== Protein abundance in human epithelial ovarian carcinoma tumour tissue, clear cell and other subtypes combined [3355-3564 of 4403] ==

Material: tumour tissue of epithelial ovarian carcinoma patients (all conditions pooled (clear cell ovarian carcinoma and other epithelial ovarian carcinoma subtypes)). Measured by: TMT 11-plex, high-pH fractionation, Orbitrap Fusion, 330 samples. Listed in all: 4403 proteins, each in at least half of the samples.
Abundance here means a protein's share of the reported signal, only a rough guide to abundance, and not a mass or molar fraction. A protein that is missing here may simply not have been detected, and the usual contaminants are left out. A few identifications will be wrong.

3355. QPCTL (Glutaminyl-peptide cyclotransferase-like protein) [Q9NXS2] — 12 ppm
3356. LSP1 (Lymphocyte-specific protein 1) [P33241] — 12 ppm
3357. RABGAP1 (Rab GTPase-activating protein 1) [Q9Y3P9] — 12 ppm
3358. COG2 (Conserved oligomeric Golgi complex subunit 2) [Q14746] — 12 ppm
3359. SNX17 (Sorting nexin-17) [Q15036] — 12 ppm
3360. ITSN1 (Intersectin-1) [Q15811] — 12 ppm
3361. THOC6 (THO complex subunit 6) [Q86W42] — 12 ppm
3362. NSA2 (Ribosome biogenesis protein NSA2 homolog) [O95478] — 12 ppm
3363. CAB39 (Calcium-binding protein 39) [Q9Y376] — 12 ppm
3364. CEP170 (Centrosomal protein of 170 kDa) [Q5SW79] — 12 ppm
3365. FHIT (Bis(5'-adenosyl)-triphosphatase) [P49789] — 12 ppm
3366. UBLCP1 (Ubiquitin-like domain-containing CTD phosphatase 1) [Q8WVY7] — 12 ppm
3367. CCDC50 (Coiled-coil domain-containing protein 50) [Q8IVM0] — 12 ppm
3368. PECAM1 (Platelet endothelial cell adhesion molecule) [P16284] — 12 ppm
3369. METTL13 (eEF1A lysine and N-terminal methyltransferase) [Q8N6R0] — 12 ppm
3370. LRRC57 (Leucine-rich repeat-containing protein 57) [Q8N9N7] — 12 ppm
3371. ALDH1A2 (Retinal dehydrogenase 2) [O94788] — 12 ppm
3372. VAMP3 (Vesicle-associated membrane protein 3) [Q15836] — 12 ppm
3373. GRK2 (Beta-adrenergic receptor kinase 1) [P25098] — 12 ppm
3374. SERPINB8 (Serpin B8) [P50452] — 12 ppm
3375. GIMAP1 (GTPase IMAP family member 1) [Q8WWP7] — 12 ppm
3376. NOC3L (Nucleolar complex protein 3 homolog) [Q8WTT2] — 12 ppm
3377. OGFR (Opioid growth factor receptor) [Q9NZT2] — 12 ppm
3378. PPP6C (Serine/threonine-protein phosphatase 6 catalytic subunit) [O00743] — 12 ppm
3379. ACOT8 (Acyl-coenzyme A thioesterase 8) [O14734] — 12 ppm
3380. CLPB (Mitochondrial disaggregase) [Q9H078] — 12 ppm
3381. COMMD2 (COMM domain-containing protein 2) [Q86X83] — 12 ppm
3382. AIF1L (Allograft inflammatory factor 1-like) [Q9BQI0] — 12 ppm
3383. STK10 (Serine/threonine-protein kinase 10) [O94804] — 12 ppm
3384. AQR (RNA helicase aquarius) [O60306] — 12 ppm
3385. HLA-DQB1 (HLA class II histocompatibility antigen, DQ beta 1 chain) [P01920] — 12 ppm
3386. STK3 (Serine/threonine-protein kinase 3) [Q13188] — 12 ppm
3387. RFC3 (Replication factor C subunit 3) [P40938] — 12 ppm
3388. VPS35L (VPS35 endosomal protein-sorting factor-like) [Q7Z3J2] — 12 ppm
3389. VPS53 (Vacuolar protein sorting-associated protein 53 homolog) [Q5VIR6] — 12 ppm
3390. UPF2 (Regulator of nonsense transcripts 2) [Q9HAU5] — 12 ppm
3391. TATDN1 (Deoxyribonuclease TATDN1) [Q6P1N9] — 12 ppm
3392. GNB4 (Guanine nucleotide-binding protein subunit beta-4) [Q9HAV0] — 12 ppm
3393. NRBP1 (Nuclear receptor-binding protein) [Q9UHY1] — 12 ppm
3394. ACAD11 (Acyl-CoA dehydrogenase family member 11) [Q709F0] — 12 ppm
3395. STX8 (Syntaxin-8) [Q9UNK0] — 12 ppm
3396. BST1 (ADP-ribosyl cyclase/cyclic ADP-ribose hydrolase 2) [Q10588] — 12 ppm
3397. MX2 (Interferon-induced GTP-binding protein Mx2) [P20592] — 12 ppm
3398. MAN2B1 (Lysosomal alpha-mannosidase) [O00754] — 12 ppm
3399. MTM1 (Myotubularin) [Q13496] — 12 ppm
3400. VKORC1L1 (Vitamin K epoxide reductase complex subunit 1-like protein 1) [Q8N0U8] — 12 ppm
3401. ABCC4 (ATP-binding cassette sub-family C member 4) [O15439] — 12 ppm
3402. RER1 (Protein RER1) [O15258] — 12 ppm
3403. HDAC6 (Protein deacetylase HDAC6) [Q9UBN7] — 12 ppm
3404. NXN (Nucleoredoxin) [Q6DKJ4] — 12 ppm
3405. GTF3C4 (General transcription factor 3C polypeptide 4) [Q9UKN8] — 12 ppm
3406. GALNT4 (Polypeptide N-acetylgalactosaminyltransferase 4) [Q8N4A0] — 12 ppm
3407. FNDC3A (Fibronectin type-III domain-containing protein 3A) [Q9Y2H6] — 12 ppm
3408. RHOT1 (Mitochondrial Rho GTPase 1) [Q8IXI2] — 12 ppm
3409. MCAT (Malonyl-CoA-acyl carrier protein transacylase, mitochondrial) [Q8IVS2] — 12 ppm
3410. CSNK2A2 (Casein kinase II subunit alpha') [P19784] — 12 ppm
3411. GOLIM4 (Golgi integral membrane protein 4) [O00461] — 12 ppm
3412. IFIT3 (Interferon-induced protein with tetratricopeptide repeats 3) [O14879] — 12 ppm
3413. TRAPPC5 (Trafficking protein particle complex subunit 5) [Q8IUR0] — 12 ppm
3414. NUP58 (Nucleoporin p58/p45) [Q9BVL2] — 12 ppm
3415. CUTA (Protein CutA) [O60888] — 12 ppm
3416. SETD3 (Actin-histidine N-methyltransferase) [Q86TU7] — 12 ppm
3417. BIN1 (Myc box-dependent-interacting protein 1) [O00499] — 12 ppm
3418. CFP (Properdin) [P27918] — 12 ppm
3419. WDFY1 (WD repeat and FYVE domain-containing protein 1) [Q8IWB7] — 12 ppm
3420. DAP (Death-associated protein 1) [P51397] — 12 ppm
3421. HOOK1 (Protein Hook homolog 1) [Q9UJC3] — 12 ppm
3422. EPM2AIP1 (EPM2A-interacting protein 1) [Q7L775] — 12 ppm
3423. SHC1 (SHC-transforming protein 1) [P29353] — 12 ppm
3424. PI4KA (Phosphatidylinositol 4-kinase alpha) [P42356] — 12 ppm
3425. IGHV5-10-1 (Immunoglobulin heavy variable 5-10-1) [A0A0J9YXX1] — 12 ppm
3426. GRWD1 (Glutamate-rich WD repeat-containing protein 1) [Q9BQ67] — 12 ppm
3427. SDCBP (Syntenin-1) [O00560] — 12 ppm
3428. UBAP2 (Ubiquitin-associated protein 2) [Q5T6F2] — 11 ppm
3429. HARS2 (Histidine--tRNA ligase, mitochondrial) [P49590] — 11 ppm
3430. HAT1 (Histone acetyltransferase type B catalytic subunit) [O14929] — 11 ppm
3431. MRPS7 (Small ribosomal subunit protein uS7m) [Q9Y2R9] — 11 ppm
3432. SLMAP (Sarcolemmal membrane-associated protein) [Q14BN4] — 11 ppm
3433. CASP3 (Caspase-3) [P42574] — 11 ppm
3434. IGHD (Immunoglobulin heavy constant delta) [P01880] — 11 ppm
3435. WASHC2A (WASH complex subunit 2A) [Q641Q2] — 11 ppm
3436. DDX60 (Probable ATP-dependent RNA helicase DDX60) [Q8IY21] — 11 ppm
3437. PPFIA1 (Liprin-alpha-1) [Q13136] — 11 ppm
3438. TFIP11 (Tuftelin-interacting protein 11) [Q9UBB9] — 11 ppm
3439. XAB2 (Pre-mRNA-splicing factor SYF1) [Q9HCS7] — 11 ppm
3440. PANK4 (4'-phosphopantetheine phosphatase) [Q9NVE7] — 11 ppm
3441. VIPAS39 (Spermatogenesis-defective protein 39 homolog) [Q9H9C1] — 11 ppm
3442. CHORDC1 (Cysteine and histidine-rich domain-containing protein 1) [Q9UHD1] — 11 ppm
3443. SIRT5 (NAD-dependent protein deacylase sirtuin-5, mitochondrial) [Q9NXA8] — 11 ppm
3444. PPP4R1 (Serine/threonine-protein phosphatase 4 regulatory subunit 1) [Q8TF05] — 11 ppm
3445. JPT1 (Jupiter microtubule associated homolog 1) [Q9UK76] — 11 ppm
3446. MRPS35 (Small ribosomal subunit protein mS35) [P82673] — 11 ppm
3447. HSPA14 (Heat shock 70 kDa protein 14) [Q0VDF9] — 11 ppm
3448. EZH2 (Histone-lysine N-methyltransferase EZH2) [Q15910] — 11 ppm
3449. RRM1 (Ribonucleoside-diphosphate reductase large subunit) [P23921] — 11 ppm
3450. ARHGEF5 (Rho guanine nucleotide exchange factor 5) [Q12774] — 11 ppm
3451. TTC1 (Tetratricopeptide repeat protein 1) [Q99614] — 11 ppm
3452. VPS50 (Syndetin) [Q96JG6] — 11 ppm
3453. ITGB5 (Integrin beta-5) [P18084] — 11 ppm
3454. DTD1 (D-aminoacyl-tRNA deacylase 1) [Q8TEA8] — 11 ppm
3455. MRPL49 (Large ribosomal subunit protein mL49) [Q13405] — 11 ppm
3456. RIOX1 (Ribosomal oxygenase 1) [Q9H6W3] — 11 ppm
3457. STRN3 (Striatin-3) [Q13033] — 11 ppm
3458. NDUFB7 (NADH dehydrogenase [ubiquinone] 1 beta subcomplex subunit 7) [P17568] — 11 ppm
3459. ACAD10 (Acyl-CoA dehydrogenase family member 10) [Q6JQN1] — 11 ppm
3460. CISD1 (CDGSH iron-sulfur domain-containing protein 1) [Q9NZ45] — 11 ppm
3461. ACP2 (Lysosomal acid phosphatase) [P11117] — 11 ppm
3462. SPART (Spartin) [Q8N0X7] — 11 ppm
3463. LPCAT2 (Lysophosphatidylcholine acyltransferase 2) [Q7L5N7] — 11 ppm
3464. GPKOW (G-patch domain and KOW motifs-containing protein) [Q92917] — 11 ppm
3465. ARAF (Serine/threonine-protein kinase A-Raf) [P10398] — 11 ppm
3466. ZC3HAV1L (Zinc finger CCCH-type antiviral protein 1-like) [Q96H79] — 11 ppm
3467. ARHGEF16 (Rho guanine nucleotide exchange factor 16) [Q5VV41] — 11 ppm
3468. PTEN (Phosphatidylinositol 3,4,5-trisphosphate 3-phosphatase and dual-specificity protein phosphatase PTEN) [P60484] — 11 ppm
3469. PHRF1 (PHD and RING finger domain-containing protein 1) [Q9P1Y6] — 11 ppm
3470. RIPK2 (Receptor-interacting serine/threonine-protein kinase 2) [O43353] — 11 ppm
3471. CDS2 (Phosphatidate cytidylyltransferase 2) [O95674] — 11 ppm
3472. CEPT1 (Choline/ethanolaminephosphotransferase 1) [Q9Y6K0] — 11 ppm
3473. CLCC1 (Chloride channel CLIC-like protein 1) [Q96S66] — 11 ppm
3474. PZP (Pregnancy zone protein) [P20742] — 11 ppm
3475. MAPRE2 (Microtubule-associated protein RP/EB family member 2) [Q15555] — 11 ppm
3476. NDUFAB1 (Acyl carrier protein, mitochondrial) [O14561] — 11 ppm
3477. EPDR1 (Mammalian ependymin-related protein 1) [Q9UM22] — 11 ppm
3478. RHBDD2 (Rhomboid domain-containing protein 2) [Q6NTF9] — 11 ppm
3479. NIPSNAP3A (Protein NipSnap homolog 3A) [Q9UFN0] — 11 ppm
3480. TIMP2 (Metalloproteinase inhibitor 2) [P16035] — 11 ppm
3481. MEMO1 (Protein MEMO1) [Q9Y316] — 11 ppm
3482. IFI35 (Interferon-induced 35 kDa protein) [P80217] — 11 ppm
3483. EXOC6B (Exocyst complex component 6B) [Q9Y2D4] — 11 ppm
3484. DDX52 (Probable ATP-dependent RNA helicase DDX52) [Q9Y2R4] — 11 ppm
3485. CNNM3 (Metal transporter CNNM3) [Q8NE01] — 11 ppm
3486. VPS11 (Vacuolar protein sorting-associated protein 11 homolog) [Q9H270] — 11 ppm
3487. HECTD3 (E3 ubiquitin-protein ligase HECTD3) [Q5T447] — 11 ppm
3488. ZC3H4 (Zinc finger CCCH domain-containing protein 4) [Q9UPT8] — 11 ppm
3489. SYVN1 (E3 ubiquitin-protein ligase synoviolin) [Q86TM6] — 11 ppm
3490. IGBP1 (Immunoglobulin-binding protein 1) [P78318] — 11 ppm
3491. PLCD1 (1-phosphatidylinositol 4,5-bisphosphate phosphodiesterase delta-1) [P51178] — 11 ppm
3492. RPRD1A (Regulation of nuclear pre-mRNA domain-containing protein 1A) [Q96P16] — 11 ppm
3493. SLC16A3 (Monocarboxylate transporter 4) [O15427] — 11 ppm
3494. SIRT2 (NAD-dependent protein deacetylase sirtuin-2) [Q8IXJ6] — 11 ppm
3495. PIN4 (Peptidyl-prolyl cis-trans isomerase NIMA-interacting 4) [Q9Y237] — 11 ppm
3496. CWC15 (Spliceosome-associated protein CWC15 homolog) [Q9P013] — 11 ppm
3497. ALPL (Alkaline phosphatase, tissue-nonspecific isozyme) [P05186] — 11 ppm
3498. PBRM1 (Protein polybromo-1) [Q86U86] — 11 ppm
3499. ITIH5 (Inter-alpha-trypsin inhibitor heavy chain H5) [Q86UX2] — 11 ppm
3500. BRCA1 (Breast cancer type 1 susceptibility protein) [P38398] — 11 ppm
3501. POLR1D (DNA-directed RNA polymerases I and III subunit RPAC2) [P0DPB6] — 11 ppm
3502. ARL8A (ADP-ribosylation factor-like protein 8A) [Q96BM9] — 11 ppm
3503. MTA3 (Metastasis-associated protein MTA3) [Q9BTC8] — 11 ppm
3504. ARMC8 (Armadillo repeat-containing protein 8) [Q8IUR7] — 11 ppm
3505. PRNP (Major prion protein) [P04156] — 11 ppm
3506. MRPL4 (Large ribosomal subunit protein uL4m) [Q9BYD3] — 11 ppm
3507. UTP20 (Small subunit processome component 20 homolog) [O75691] — 11 ppm
3508. NDUFB8 (NADH dehydrogenase [ubiquinone] 1 beta subcomplex subunit 8, mitochondrial) [O95169] — 11 ppm
3509. NDUFS5 (NADH dehydrogenase [ubiquinone] iron-sulfur protein 5) [O43920] — 11 ppm
3510. OS9 (Protein OS-9) [Q13438] — 11 ppm
3511. SLIT1 (Slit homolog 1 protein) [O75093] — 11 ppm
3512. HSPA6 (Heat shock 70 kDa protein 6) [P17066] — 10 ppm
3513. PNKD (Probable thioesterase PNKD) [Q8N490] — 10 ppm
3514. NDUFS6 (NADH dehydrogenase [ubiquinone] iron-sulfur protein 6, mitochondrial) [O75380] — 10 ppm
3515. CHMP2B (Charged multivesicular body protein 2b) [Q9UQN3] — 10 ppm
3516. GIT2 (ARF GTPase-activating protein GIT2) [Q14161] — 10 ppm
3517. UBE2E1 (Ubiquitin-conjugating enzyme E2 E1) [P51965] — 10 ppm
3518. EXOSC9 (Exosome complex component RRP45) [Q06265] — 10 ppm
3519. TMEM87A (Transmembrane protein 87A) [Q8NBN3] — 10 ppm
3520. PTRH2 (Peptidyl-tRNA hydrolase 2, mitochondrial) [Q9Y3E5] — 10 ppm
3521. ACOT11 (Acyl-coenzyme A thioesterase 11) [Q8WXI4] — 10 ppm
3522. PHF6 (PHD finger protein 6) [Q8IWS0] — 10 ppm
3523. DRG2 (Developmentally-regulated GTP-binding protein 2) [P55039] — 10 ppm
3524. TRIM22 (E3 ubiquitin-protein ligase TRIM22) [Q8IYM9] — 10 ppm
3525. MGMT (Methylated-DNA--protein-cysteine methyltransferase) [P16455] — 10 ppm
3526. ENTPD5 (Nucleoside diphosphate phosphatase ENTPD5) [O75356] — 10 ppm
3527. PDF (Peptide deformylase, mitochondrial) [Q9HBH1] — 10 ppm
3528. NADSYN1 (Glutamine-dependent NAD(+) synthetase) [Q6IA69] — 10 ppm
3529. RRM2 (Ribonucleoside-diphosphate reductase subunit M2) [P31350] — 10 ppm
3530. CHCHD2 (Coiled-coil-helix-coiled-coil-helix domain-containing protein 2) [Q9Y6H1] — 10 ppm
3531. MPP1 (55 kDa erythrocyte membrane protein) [Q00013] — 10 ppm
3532. SLC4A2 (Anion exchange protein 2) [P04920] — 10 ppm
3533. DCAF8 (DDB1- and CUL4-associated factor 8) [Q5TAQ9] — 10 ppm
3534. RPP30 (Ribonuclease P protein subunit p30) [P78346] — 10 ppm
3535. DNAJB2 (DnaJ homolog subfamily B member 2) [P25686] — 10 ppm
3536. TMED1 (Transmembrane emp24 domain-containing protein 1) [Q13445] — 10 ppm
3537. FHL3 (Four and a half LIM domains protein 3) [Q13643] — 10 ppm
3538. NEXN (Nexilin) [Q0ZGT2] — 10 ppm
3539. PTGR3 (Prostaglandin reductase 3) [Q8N4Q0] — 10 ppm
3540. MRPL40 (Large ribosomal subunit protein mL40) [Q9NQ50] — 10 ppm
3541. MSH3 (DNA mismatch repair protein Msh3) [P20585] — 10 ppm
3542. LPA (Apolipoprotein(a)) [P08519] — 10 ppm
3543. FSTL1 (Follistatin-related protein 1) [Q12841] — 10 ppm
3544. ADSS1 (Adenylosuccinate synthetase isozyme 1) [Q8N142] — 10 ppm
3545. ELN (Elastin) [P15502] — 10 ppm
3546. OXSM (3-oxoacyl-[acyl-carrier-protein] synthase, mitochondrial) [Q9NWU1] — 10 ppm
3547. SCO2 (Protein SCO2 homolog, mitochondrial) [O43819] — 10 ppm
3548. NHSL3 (NHS-like protein 3) [Q9P206] — 10 ppm
3549. MVB12A (Multivesicular body subunit 12A) [Q96EY5] — 10 ppm
3550. RAB11FIP1 (Rab11 family-interacting protein 1) [Q6WKZ4] — 10 ppm
3551. CEACAM6 (Cell adhesion molecule CEACAM6) [P40199] — 10 ppm
3552. OSBPL9 (Oxysterol-binding protein-related protein 9) [Q96SU4] — 10 ppm
3553. RBMS2 (RNA-binding motif, single-stranded-interacting protein 2) [Q15434] — 10 ppm
3554. PIP4K2A (Phosphatidylinositol 5-phosphate 4-kinase type-2 alpha) [P48426] — 10 ppm
3555. TMTC3 (Protein O-mannosyl-transferase TMTC3) [Q6ZXV5] — 10 ppm
3556. SORT1 (Sortilin) [Q99523] — 10 ppm
3557. DR1 (Protein Dr1) [Q01658] — 10 ppm
3558. SQSTM1 (Sequestosome-1) [Q13501] — 10 ppm
3559. IMP3 (U3 small nucleolar ribonucleoprotein protein IMP3) [Q9NV31] — 9.9 ppm
3560. PIR (Pirin) [O00625] — 9.9 ppm
3561. MDN1 (Midasin) [Q9NU22] — 9.9 ppm
3562. RALGAPA2 (Ral GTPase-activating protein subunit alpha-2) [Q2PPJ7] — 9.9 ppm
3563. TAX1BP3 (Tax1-binding protein 3) [O14907] — 9.9 ppm
3564. MMTAG2 (Multiple myeloma tumor-associated protein 2) [Q9BU76] — 9.9 ppm